Bos taurus KIDINS220 – Kinase D interacting substrate 220

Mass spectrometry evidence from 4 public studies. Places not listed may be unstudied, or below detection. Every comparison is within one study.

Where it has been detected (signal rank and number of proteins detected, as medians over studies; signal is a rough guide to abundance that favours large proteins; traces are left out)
- kidney  rank 2800 of 5200 (1 study)
- granulosa cells  rank 2700 of 4100 (1 study)
- arcuate nucleus  rank 3000 of 4300 (1 study)

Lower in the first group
- primary bovine myoblast lines derived from skeletal muscle and expanded in culture; conventional differentiation medium vs undifferentiated myoblasts in myoblast medium: 1.4x (n=2)